Title: Rattus norvegicus Vesicle transport protein USE1 (Use1) [A0A8I6A1D9]

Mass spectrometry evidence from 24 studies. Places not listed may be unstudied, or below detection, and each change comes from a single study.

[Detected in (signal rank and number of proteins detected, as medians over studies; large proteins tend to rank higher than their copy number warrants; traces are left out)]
  R28 cells; no. 1400 of 4200 (1 study)
  prostate; no. 1400 of 3900 (1 study)
  right atrium; no. 1700 of 5700 (1 study)
  left atrium; no. 1800 of 5600 (1 study)
  left ventricle; no. 2100 of 5400 (1 study)
  spermatocytes; no. 2000 of 4300 (1 study)
  spermatids; no. 2000 of 4200 (1 study)
  Sertoli cells; no. 2100 of 4400 (1 study)
  right ventricle; no. 2400 of 5300 (1 study)
  bone marrow mesenchymal stromal cells; no. 3000 of 7300 (1 study)
  cardiomyocytes; no. 2800 of 4800 (2 studies, 2700 to 2900)
  frontal cortex; no. 3500 of 6700 (1 study)
  primitive heart tube; no. 3600 of 7100 (1 study)
  kidney tubules; no. 3300 of 5900 (1 study)
  INS-1E cells; no. 4400 of 10000 (1 study)
  testis; no. 3300 of 5600 (1 study)
  heart; no. 3600 of 6500 (2 studies, 3600 to 3700)
  spinal cord; no. 3800 of 6700 (2 studies, 3300 to 4300)
  neurointermediate lobe of pituitary; no. 4100 of 7400 (2 studies, 3500 to 4700)
  kidney; no. 4300 of 7600 (2 studies, 3400 to 5200)
  lung; no. 4300 of 7600 (2 studies, 3400 to 5300)
  heart primordium; no. 4200 of 7200 (1 study)
  cultured neuronal cells; no. 4000 of 6300 (1 study)
  hippocampus; no. 4700 of 8500 (2 studies, 4500 to 4800)

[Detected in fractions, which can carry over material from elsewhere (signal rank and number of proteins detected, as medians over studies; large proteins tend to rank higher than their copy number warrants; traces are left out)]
  L6 myoblasts, membranes; no. 660 of 6200 (1 study)
  INS-1E cells, membranes; no. 2400 of 9300 (1 study)

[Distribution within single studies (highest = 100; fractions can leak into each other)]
  fractions of INS-1E cells: membranes 100, whole 40, nucleus 14

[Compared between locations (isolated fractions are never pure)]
  Rattus norvegicus INS-1E cells | membrane fraction vs total lysate | 2x higher (n=3)
  Rattus norvegicus INS-1E cells | nucleus vs total lysate | 2.9x lower (n=3)